== Rv0926c (2,4-diaminopentanoate dehydrogenase C-terminal domain-containing protein), Mycobacterium tuberculosis ==

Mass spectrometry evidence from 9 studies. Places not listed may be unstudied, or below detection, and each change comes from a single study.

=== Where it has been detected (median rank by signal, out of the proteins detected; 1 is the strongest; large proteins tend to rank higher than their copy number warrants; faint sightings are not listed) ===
  cultured cells | no. 860 of 2100 (8 studies, middle half 770 to 1100)

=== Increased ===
  acid stress pH 4.5 vs pH 6.5 — cell lysate of Mycobacterium tuberculosis clinical isolate S169 cultures — 1.5-fold (n=3)

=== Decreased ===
  acid stress pH 4.5 vs pH 6.5 — culture filtrate of Mycobacterium tuberculosis clinical isolate S169 cultures — 3.6-fold (n=3)